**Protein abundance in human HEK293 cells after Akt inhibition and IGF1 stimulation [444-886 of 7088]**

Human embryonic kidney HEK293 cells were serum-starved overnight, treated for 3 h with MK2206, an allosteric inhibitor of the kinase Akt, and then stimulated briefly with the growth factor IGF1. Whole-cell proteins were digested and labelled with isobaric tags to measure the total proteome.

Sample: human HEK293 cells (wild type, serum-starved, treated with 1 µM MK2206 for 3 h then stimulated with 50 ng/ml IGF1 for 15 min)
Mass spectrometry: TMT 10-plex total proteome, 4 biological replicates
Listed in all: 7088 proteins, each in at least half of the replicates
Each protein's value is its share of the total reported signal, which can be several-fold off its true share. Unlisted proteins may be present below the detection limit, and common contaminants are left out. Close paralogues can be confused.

| rank | gene | accession | abundance (%) |
| --- | --- | --- | --- |
| 444 | SEPTIN7 | Q16181 | 0.047 |
| 445 | CNBP | P62633 | 0.047 |
| 446 | CAPZB | P47756 | 0.047 |
| 447 | SLC25A3 | Q00325 | 0.047 |
| 448 | HMGN2 | P05204 | 0.047 |
| 449 | HP1BP3 | Q5SSJ5 | 0.047 |
| 450 | PRPF40A | O75400 | 0.047 |
| 451 | DNM2 | P50570 | 0.047 |
| 452 | SRP68 | Q9UHB9 | 0.047 |
| 453 | PRPF3 | O43395 | 0.047 |
| 454 | HNRNPDL | O14979 | 0.047 |
| 455 | SRP54 | P61011 | 0.047 |
| 456 | EIF5A/EIF5AL1 | P63241 | 0.047 |
| 457 | EEF1D | P29692 | 0.047 |
| 458 | VDAC2 | P45880 | 0.047 |
| 459 | ASCC3 | Q8N3C0 | 0.047 |
| 460 | AP3B1 | O00203 | 0.047 |
| 461 | EPB41L2 | O43491 | 0.046 |
| 462 | DIDO1 | Q9BTC0 | 0.046 |
| 463 | STUB1 | Q9UNE7 | 0.046 |
| 464 | HNRNPAB | Q99729 | 0.046 |
| 465 | EIF3I | Q13347 | 0.046 |
| 466 | QARS1 | P47897 | 0.046 |
| 467 | RFC1 | P35251 | 0.046 |
| 468 | OPA1 | O60313 | 0.046 |
| 469 | STRAP | Q9Y3F4 | 0.046 |
| 470 | H1-10 | Q92522 | 0.046 |
| 471 | SEC31A | O94979 | 0.046 |
| 472 | COPG1 | Q9Y678 | 0.046 |
| 473 | FKBP3 | Q00688 | 0.046 |
| 474 | GLUD1/GLUD2 | P00367 | 0.046 |
| 475 | NOP58 | Q9Y2X3 | 0.046 |
| 476 | ABCF1 | Q8NE71 | 0.046 |
| 477 | GEMIN5 | Q8TEQ6 | 0.046 |
| 478 | CS | O75390 | 0.046 |
| 479 | PRDX2 | P32119 | 0.045 |
| 480 | RTCB | Q9Y3I0 | 0.045 |
| 481 | API5 | Q9BZZ5 | 0.045 |
| 482 | U2SURP | O15042 | 0.045 |
| 483 | PABPC4 | Q13310 | 0.045 |
| 484 | RPL18A | Q02543 | 0.045 |
| 485 | LETM1 | O95202 | 0.045 |
| 486 | UHRF1 | Q96T88 | 0.045 |
| 487 | DDX27 | Q96GQ7 | 0.045 |
| 488 | HDGF | P51858 | 0.045 |
| 489 | THOP1 | P52888 | 0.045 |
| 490 | SKIC3 | Q6PGP7 | 0.045 |
| 491 | CAP1 | Q01518 | 0.045 |
| 492 | DIS3 | Q9Y2L1 | 0.045 |
| 493 | DNAJC8 | O75937 | 0.045 |
| 494 | FUS | P35637 | 0.045 |
| 495 | KIF4A | O95239 | 0.045 |
| 496 | RO60 | P10155 | 0.045 |
| 497 | PSMC3 | P17980 | 0.045 |
| 498 | HSD17B4 | P51659 | 0.044 |
| 499 | EIF3L | Q9Y262 | 0.044 |
| 500 | PGAM1 | P18669 | 0.044 |
| 501 | PSMD13 | Q9UNM6 | 0.044 |
| 502 | RPS18 | P62269 | 0.044 |
| 503 | RAN | P62826 | 0.044 |
| 504 | RBM26 | Q5T8P6 | 0.044 |
| 505 | OLA1 | Q9NTK5 | 0.044 |
| 506 | UBAP2L | Q14157 | 0.044 |
| 507 | RBBP6 | Q7Z6E9 | 0.044 |
| 508 | GARS1 | P41250 | 0.044 |
| 509 | DLD | P09622 | 0.044 |
| 510 | UTP20 | O75691 | 0.043 |
| 511 | UMPS | P11172 | 0.043 |
| 512 | SPAG9 | O60271 | 0.043 |
| 513 | LAP3 | P28838 | 0.043 |
| 514 | PREP | P48147 | 0.043 |
| 515 | ACACA | Q13085 | 0.043 |
| 516 | ZNF638 | Q14966 | 0.043 |
| 517 | AKR1A1 | P14550 | 0.043 |
| 518 | YLPM1 | P49750 | 0.043 |
| 519 | YWHAG | P61981 | 0.043 |
| 520 | PHB1 | P35232 | 0.043 |
| 521 | UBE2M | P61081 | 0.043 |
| 522 | HTATSF1 | O43719 | 0.043 |
| 523 | CLASP2 | O75122 | 0.043 |
| 524 | PRDX6 | P30041 | 0.043 |
| 525 | POLA1 | P09884 | 0.043 |
| 526 | KIF11 | P52732 | 0.042 |
| 527 | NUP155 | O75694 | 0.042 |
| 528 | DPYSL3 | Q14195 | 0.042 |
| 529 | RPL10 | P27635 | 0.042 |
| 530 | BMS1 | Q14692 | 0.042 |
| 531 | IGF2BP3 | O00425 | 0.042 |
| 532 | PSMA4 | P25789 | 0.042 |
| 533 | RPS13 | P62277 | 0.042 |
| 534 | FUBP3 | Q96I24 | 0.042 |
| 535 | MDC1 | Q14676 | 0.042 |
| 536 | RPL7 | P18124 | 0.042 |
| 537 | PRMT1 | Q99873 | 0.042 |
| 538 | RBM39 | Q14498 | 0.042 |
| 539 | IPO7 | O95373 | 0.042 |
| 540 | RRP12 | Q5JTH9 | 0.041 |
| 541 | ALDH18A1 | P54886 | 0.041 |
| 542 | PSMA1 | P25786 | 0.041 |
| 543 | RPS5 | P46782 | 0.041 |
| 544 | LIMA1 | Q9UHB6 | 0.041 |
| 545 | PES1 | O00541 | 0.041 |
| 546 | MAT2A | P31153 | 0.041 |
| 547 | USP24 | Q9UPU5 | 0.041 |
| 548 | SUPT6H | Q7KZ85 | 0.041 |
| 549 | RPL14 | P50914 | 0.041 |
| 550 | MTDH | Q86UE4 | 0.041 |
| 551 | RAD23B | P54727 | 0.041 |
| 552 | PSMD11 | O00231 | 0.041 |
| 553 | PHIP | Q8WWQ0 | 0.041 |
| 554 | EIF3D | O15371 | 0.041 |
| 555 | GAPVD1 | Q14C86 | 0.041 |
| 556 | ZC3HAV1 | Q7Z2W4 | 0.041 |
| 557 | APEX1 | P27695 | 0.04 |
| 558 | PSMD12 | O00232 | 0.04 |
| 559 | LIG3 | P49916 | 0.04 |
| 560 | ACTR3 | P61158 | 0.04 |
| 561 | PHF3 | Q92576 | 0.04 |
| 562 | RBM25 | P49756 | 0.04 |
| 563 | LUC7L2/FMC1 | Q9Y383 | 0.04 |
| 564 | STMN1 | P16949 | 0.04 |
| 565 | RPS12 | P25398 | 0.04 |
| 566 | AKAP9 | Q99996 | 0.04 |
| 567 | DOCK7 | Q96N67 | 0.04 |
| 568 | EIF3E | P60228 | 0.04 |
| 569 | SART1 | O43290 | 0.04 |
| 570 | ZFR | Q96KR1 | 0.039 |
| 571 | COPB1 | P53618 | 0.039 |
| 572 | PSMA7 | O14818 | 0.039 |
| 573 | PDHB | P11177 | 0.039 |
| 574 | XRN2 | Q9H0D6 | 0.039 |
| 575 | PDCD4 | Q53EL6 | 0.039 |
| 576 | BUB3 | O43684 | 0.039 |
| 577 | HECTD1 | Q9ULT8 | 0.039 |
| 578 | RPL28 | P46779 | 0.039 |
| 579 | USP14 | P54578 | 0.039 |
| 580 | GIGYF2 | Q6Y7W6 | 0.039 |
| 581 | SNW1 | Q13573 | 0.039 |
| 582 | RPL26 | P61254 | 0.039 |
| 583 | STT3A | P46977 | 0.039 |
| 584 | AP2A1 | O95782 | 0.039 |
| 585 | CBR1 | P16152 | 0.039 |
| 586 | RPS11 | P62280 | 0.039 |
| 587 | SBDS | Q9Y3A5 | 0.038 |
| 588 | ACADM | P11310 | 0.038 |
| 589 | NARS1 | O43776 | 0.038 |
| 590 | SNX2 | O60749 | 0.038 |
| 591 | RANBP1 | P43487 | 0.038 |
| 592 | SNX6 | Q9UNH7 | 0.038 |
| 593 | RPAP3 | Q9H6T3 | 0.038 |
| 594 | RPS7 | P62081 | 0.038 |
| 595 | RPL29 | P47914 | 0.038 |
| 596 | TRA2B | P62995 | 0.038 |
| 597 | LRRC40 | Q9H9A6 | 0.038 |
| 598 | ALDH7A1 | P49419 | 0.038 |
| 599 | UBE2O | Q9C0C9 | 0.038 |
| 600 | MACROH2A1 | O75367 | 0.038 |
| 601 | PARK7 | Q99497 | 0.038 |
| 602 | TIMM44 | O43615 | 0.038 |
| 603 | AK2 | P54819 | 0.038 |
| 604 | ETFA | P13804 | 0.038 |
| 605 | FKBP5 | Q13451 | 0.038 |
| 606 | PRMT5 | O14744 | 0.038 |
| 607 | PSMA3 | P25788 | 0.038 |
| 608 | PFKP | Q01813 | 0.038 |
| 609 | MAGOH/MAGOHB | P61326 | 0.038 |
| 610 | DNM1L | O00429 | 0.038 |
| 611 | RBBP7 | Q16576 | 0.038 |
| 612 | IDH1 | O75874 | 0.038 |
| 613 | CEP170 | Q5SW79 | 0.038 |
| 614 | AGL | P35573 | 0.038 |
| 615 | EIF5 | P55010 | 0.038 |
| 616 | AFG3L2 | Q9Y4W6 | 0.038 |
| 617 | CACYBP | Q9HB71 | 0.038 |
| 618 | CHAMP1 | Q96JM3 | 0.038 |
| 619 | SH3GL1 | Q99961 | 0.037 |
| 620 | LRRC47 | Q8N1G4 | 0.037 |
| 621 | BZW2 | Q9Y6E2 | 0.037 |
| 622 | PRPF19 | Q9UMS4 | 0.037 |
| 623 | FXR1 | P51114 | 0.037 |
| 624 | TXLNA | P40222 | 0.037 |
| 625 | PPM1G | O15355 | 0.037 |
| 626 | NKRF | O15226 | 0.037 |
| 627 | ZMYM4 | Q5VZL5 | 0.037 |
| 628 | BPTF | Q12830 | 0.037 |
| 629 | AHCYL1 | O43865 | 0.037 |
| 630 | CCAR1 | Q8IX12 | 0.037 |
| 631 | PSPC1 | Q8WXF1 | 0.037 |
| 632 | CSTF3 | Q12996 | 0.037 |
| 633 | SEPTIN9 | Q9UHD8 | 0.037 |
| 634 | NAMPT | P43490 | 0.037 |
| 635 | POLR1A | O95602 | 0.037 |
| 636 | RPL35A | P18077 | 0.037 |
| 637 | BZW1 | Q7L1Q6 | 0.037 |
| 638 | MRTO4 | Q9UKD2 | 0.036 |
| 639 | PRP4K | Q13523 | 0.036 |
| 640 | CPSF1 | Q10570 | 0.036 |
| 641 | IDE | P14735 | 0.036 |
| 642 | XPO7 | Q9UIA9 | 0.036 |
| 643 | RPL15 | P61313 | 0.036 |
| 644 | GLO1 | Q04760 | 0.036 |
| 645 | H2BC21/H2BC3/H2BC17 | Q16778 | 0.036 |
| 646 | YWHAQ | P27348 | 0.036 |
| 647 | DYNC2H1 | Q8NCM8 | 0.036 |
| 648 | PDS5B | Q9NTI5 | 0.036 |
| 649 | IDH3A | P50213 | 0.036 |
| 650 | PITPNB | P48739 | 0.036 |
| 651 | ASNS | P08243 | 0.036 |
| 652 | STAG2 | Q8N3U4 | 0.036 |
| 653 | SEPTIN2 | Q15019 | 0.036 |
| 654 | PGM1 | P36871 | 0.036 |
| 655 | PUF60 | Q9UHX1 | 0.036 |
| 656 | ITGB1 | P05556 | 0.036 |
| 657 | ALDH9A1 | P49189 | 0.036 |
| 658 | CPNE3 | O75131 | 0.036 |
| 659 | DKC1 | O60832 | 0.036 |
| 660 | PSMD6 | Q15008 | 0.036 |
| 661 | HNRNPH3 | P31942 | 0.036 |
| 662 | CAPRIN1 | Q14444 | 0.036 |
| 663 | MYO1C | O00159 | 0.036 |
| 664 | SRSF4 | Q08170 | 0.036 |
| 665 | RPL21 | P46778 | 0.035 |
| 666 | SRSF9 | Q13242 | 0.035 |
| 667 | CDC73 | Q6P1J9 | 0.035 |
| 668 | RNPEP | Q9H4A4 | 0.035 |
| 669 | PSMC5 | P62195 | 0.035 |
| 670 | PSMC6 | P62333 | 0.035 |
| 671 | CENPF | P49454 | 0.035 |
| 672 | CUL3 | Q13618 | 0.035 |
| 673 | CTNNA1 | P35221 | 0.035 |
| 674 | UTP14A | Q9BVJ6 | 0.035 |
| 675 | NUP214 | P35658 | 0.035 |
| 676 | USP5 | P45974 | 0.035 |
| 677 | GNL2 | Q13823 | 0.035 |
| 678 | UFL1 | O94874 | 0.035 |
| 679 | SUB1 | P53999 | 0.035 |
| 680 | USO1 | O60763 | 0.035 |
| 681 | MYO1D | O94832 | 0.035 |
| 682 | RPL23 | P62829 | 0.035 |
| 683 | RPSA | P08865 | 0.035 |
| 684 | CHD1L | Q86WJ1 | 0.035 |
| 685 | PTPN11 | Q06124 | 0.035 |
| 686 | CTNND1 | O60716 | 0.035 |
| 687 | RNF40 | O75150 | 0.035 |
| 688 | NANS | Q9NR45 | 0.035 |
| 689 | TRRAP | Q9Y4A5 | 0.035 |
| 690 | MYO1B | O43795 | 0.035 |
| 691 | NUP133 | Q8WUM0 | 0.035 |
| 692 | MRE11 | P49959 | 0.035 |
| 693 | NOP14 | P78316 | 0.034 |
| 694 | PNPT1 | Q8TCS8 | 0.034 |
| 695 | CBS | P35520 | 0.034 |
| 696 | AIFM1 | O95831 | 0.034 |
| 697 | ANKFY1 | Q9P2R3 | 0.034 |
| 698 | MAPRE1 | Q15691 | 0.034 |
| 699 | ATP6V1A | P38606 | 0.034 |
| 700 | RPL9 | P32969 | 0.034 |
| 701 | LRRC59 | Q96AG4 | 0.034 |
| 702 | VPS35 | Q96QK1 | 0.034 |
| 703 | SNRPA | P09012 | 0.034 |
| 704 | RPL30 | P62888 | 0.034 |
| 705 | ILF2 | Q12905 | 0.034 |
| 706 | VRK1 | Q99986 | 0.034 |
| 707 | LBR | Q14739 | 0.034 |
| 708 | PDIA6 | Q15084 | 0.034 |
| 709 | CLUH | O75153 | 0.034 |
| 710 | ELAVL1 | Q15717 | 0.034 |
| 711 | BAZ1A | Q9NRL2 | 0.034 |
| 712 | NOC2L | Q9Y3T9 | 0.034 |
| 713 | PRKAR2A | P13861 | 0.034 |
| 714 | DDX42 | Q86XP3 | 0.034 |
| 715 | GFM1 | Q96RP9 | 0.034 |
| 716 | HPRT1 | P00492 | 0.034 |
| 717 | PSMC4 | P43686 | 0.034 |
| 718 | TXLNG | Q9NUQ3 | 0.034 |
| 719 | VAPB | O95292 | 0.034 |
| 720 | WDR1 | O75083 | 0.034 |
| 721 | RBM10 | P98175 | 0.034 |
| 722 | EBNA1BP2 | Q99848 | 0.033 |
| 723 | EIF2S2 | P20042 | 0.033 |
| 724 | FH | P07954 | 0.033 |
| 725 | EIF1AX/EIF1AY | P47813 | 0.033 |
| 726 | WDR43 | Q15061 | 0.033 |
| 727 | NOC3L | Q8WTT2 | 0.033 |
| 728 | POLE | Q07864 | 0.033 |
| 729 | RAB7A | P51149 | 0.033 |
| 730 | CDK1 | P06493 | 0.033 |
| 731 | HADHB | P55084 | 0.033 |
| 732 | PFKL | P17858 | 0.033 |
| 733 | PEBP1 | P30086 | 0.033 |
| 734 | ARPC2 | O15144 | 0.033 |
| 735 | PAFAH1B1 | P43034 | 0.033 |
| 736 | DDX19A | Q9NUU7 | 0.033 |
| 737 | SAMHD1 | Q9Y3Z3 | 0.033 |
| 738 | CHD1 | O14646 | 0.033 |
| 739 | POP1 | Q99575 | 0.033 |
| 740 | ADSS2 | P30520 | 0.033 |
| 741 | NOMO3 | P69849 | 0.033 |
| 742 | EDC4 | Q6P2E9 | 0.033 |
| 743 | AHSA1 | O95433 | 0.033 |
| 744 | PGM2 | Q96G03 | 0.033 |
| 745 | TCEA1 | P23193 | 0.033 |
| 746 | SCP2 | P22307 | 0.033 |
| 747 | IPO4 | Q8TEX9 | 0.033 |
| 748 | LRBA | P50851 | 0.033 |
| 749 | SNRPD2 | P62316 | 0.033 |
| 750 | WDR3 | Q9UNX4 | 0.033 |
| 751 | DNAJC2 | Q99543 | 0.033 |
| 752 | TBCB | Q99426 | 0.033 |
| 753 | SSBP1 | Q04837 | 0.033 |
| 754 | YTHDC2 | Q9H6S0 | 0.033 |
| 755 | MOV10 | Q9HCE1 | 0.033 |
| 756 | THOC1 | Q96FV9 | 0.033 |
| 757 | HLTF | Q14527 | 0.032 |
| 758 | TES | Q9UGI8 | 0.032 |
| 759 | RAB14 | P61106 | 0.032 |
| 760 | CBX3 | Q13185 | 0.032 |
| 761 | KRR1 | Q13601 | 0.032 |
| 762 | GSTP1 | P09211 | 0.032 |
| 763 | PDAP1 | Q13442 | 0.032 |
| 764 | EEF1B2 | P24534 | 0.032 |
| 765 | ECHS1 | P30084 | 0.032 |
| 766 | PCBP2 | Q15366 | 0.032 |
| 767 | YWHAH | Q04917 | 0.032 |
| 768 | CPNE1 | Q99829 | 0.032 |
| 769 | MTOR | P42345 | 0.032 |
| 770 | SARS1 | P49591 | 0.032 |
| 771 | CUL5 | Q93034 | 0.032 |
| 772 | RBM12 | Q9NTZ6 | 0.032 |
| 773 | NRDC | O43847 | 0.032 |
| 774 | DLAT | P10515 | 0.032 |
| 775 | SYMPK | Q92797 | 0.032 |
| 776 | ATAD2 | Q6PL18 | 0.032 |
| 777 | SCRIB | Q14160 | 0.032 |
| 778 | ZC3H15 | Q8WU90 | 0.032 |
| 779 | SLC25A24 | Q6NUK1 | 0.032 |
| 780 | EIF4G3 | O43432 | 0.032 |
| 781 | PACSIN2 | Q9UNF0 | 0.032 |
| 782 | BOD1L1 | Q8NFC6 | 0.032 |
| 783 | NDUFS1 | P28331 | 0.032 |
| 784 | ACO2 | Q99798 | 0.032 |
| 785 | VBP1 | P61758 | 0.032 |
| 786 | SDHA | P31040 | 0.032 |
| 787 | ETF1 | P62495 | 0.032 |
| 788 | SLC25A13 | Q9UJS0 | 0.032 |
| 789 | SF3A3 | Q12874 | 0.032 |
| 790 | FLNC | Q14315 | 0.032 |
| 791 | SRSF3 | P84103 | 0.032 |
| 792 | DTYMK | P23919 | 0.032 |
| 793 | SUPT5H | O00267 | 0.032 |
| 794 | PWP2 | Q15269 | 0.032 |
| 795 | RNH1 | P13489 | 0.031 |
| 796 | PRPF4 | O43172 | 0.031 |
| 797 | ATP6V1C1 | P21283 | 0.031 |
| 798 | ESYT1 | Q9BSJ8 | 0.031 |
| 799 | GSR | P00390 | 0.031 |
| 800 | CPSF6 | Q16630 | 0.031 |
| 801 | OAT | P04181 | 0.031 |
| 802 | SUGP2 | Q8IX01 | 0.031 |
| 803 | RPL19 | P84098 | 0.031 |
| 804 | SEC24C | P53992 | 0.031 |
| 805 | KDM3B | Q7LBC6 | 0.031 |
| 806 | ANKRD17 | O75179 | 0.031 |
| 807 | TTLL12 | Q14166 | 0.031 |
| 808 | WBP11 | Q9Y2W2 | 0.031 |
| 809 | FAF1 | Q9UNN5 | 0.031 |
| 810 | PGM3 | O95394 | 0.031 |
| 811 | DCTN2 | Q13561 | 0.031 |
| 812 | CEBPZ | Q03701 | 0.031 |
| 813 | CHAF1A | Q13111 | 0.031 |
| 814 | SNU13 | P55769 | 0.031 |
| 815 | PRPF31 | Q8WWY3 | 0.031 |
| 816 | DPP3 | Q9NY33 | 0.031 |
| 817 | RFC4 | P35249 | 0.031 |
| 818 | PTPRF | P10586 | 0.031 |
| 819 | WNK1 | Q9H4A3 | 0.031 |
| 820 | PUS7 | Q96PZ0 | 0.031 |
| 821 | POLR1B | Q9H9Y6 | 0.031 |
| 822 | KIF2A | O00139 | 0.031 |
| 823 | GSTO1 | P78417 | 0.031 |
| 824 | SAFB2 | Q14151 | 0.031 |
| 825 | CHCHD3 | Q9NX63 | 0.031 |
| 826 | RPL31 | P62899 | 0.031 |
| 827 | RPL17 | P18621 | 0.031 |
| 828 | SF1 | Q15637 | 0.031 |
| 829 | HDGFL2 | Q7Z4V5 | 0.031 |
| 830 | GOT1 | P17174 | 0.031 |
| 831 | DHX29 | Q7Z478 | 0.031 |
| 832 | USP39 | Q53GS9 | 0.03 |
| 833 | TRMT10C | Q7L0Y3 | 0.03 |
| 834 | TP53 | P04637 | 0.03 |
| 835 | PKN2 | Q16513 | 0.03 |
| 836 | WARS1 | P23381 | 0.03 |
| 837 | KHDRBS1 | Q07666 | 0.03 |
| 838 | PMPCA | Q10713 | 0.03 |
| 839 | AKR1B1 | P15121 | 0.03 |
| 840 | FBL | P22087 | 0.03 |
| 841 | FTSJ3 | Q8IY81 | 0.03 |
| 842 | AIMP2 | Q13155 | 0.03 |
| 843 | NOL11 | Q9H8H0 | 0.03 |
| 844 | NUCKS1 | Q9H1E3 | 0.03 |
| 845 | AMPD2 | Q01433 | 0.03 |
| 846 | ELOA | Q14241 | 0.03 |
| 847 | XRN1 | Q8IZH2 | 0.03 |
| 848 | CELF1 | Q92879 | 0.03 |
| 849 | DDX54 | Q8TDD1 | 0.03 |
| 850 | CCDC124 | Q96CT7 | 0.03 |
| 851 | IPO9 | Q96P70 | 0.03 |
| 852 | PPP1R12A | O14974 | 0.03 |
| 853 | RPL27 | P61353 | 0.03 |
| 854 | COPS4 | Q9BT78 | 0.03 |
| 855 | EIF3H | O15372 | 0.03 |
| 856 | LARP7 | Q4G0J3 | 0.03 |
| 857 | AARS2 | Q5JTZ9 | 0.03 |
| 858 | FLII | Q13045 | 0.03 |
| 859 | DYNC1LI1 | Q9Y6G9 | 0.03 |
| 860 | ACAD9 | Q9H845 | 0.03 |
| 861 | DLST | P36957 | 0.03 |
| 862 | ANXA7 | P20073 | 0.03 |
| 863 | MAGED2 | Q9UNF1 | 0.03 |
| 864 | NUP160 | Q12769 | 0.029 |
| 865 | ACTL6A | O96019 | 0.029 |
| 866 | RCC1 | P18754 | 0.029 |
| 867 | FEN1 | P39748 | 0.029 |
| 868 | TBCA | O75347 | 0.029 |
| 869 | AHCTF1 | Q8WYP5 | 0.029 |
| 870 | ATP2B1 | P20020 | 0.029 |
| 871 | NCBP1 | Q09161 | 0.029 |
| 872 | HMGCS1 | Q01581 | 0.029 |
| 873 | PALS2 | Q9NZW5 | 0.029 |
| 874 | IGF2BP2 | Q9Y6M1 | 0.029 |
| 875 | RPL37 | P61927 | 0.029 |
| 876 | CDC27 | P30260 | 0.029 |
| 877 | RPL35 | P42766 | 0.029 |
| 878 | UBE2N/UBE2NL | P61088 | 0.029 |
| 879 | ADSL | P30566 | 0.029 |
| 880 | KNTC1 | P50748 | 0.029 |
| 881 | SARNP | P82979 | 0.029 |
| 882 | SOD2 | P04179 | 0.029 |
| 883 | NCAPG | Q9BPX3 | 0.029 |
| 884 | RTRAF | Q9Y224 | 0.029 |
| 885 | RRS1 | Q15050 | 0.029 |
| 886 | CPT2 | P23786 | 0.029 |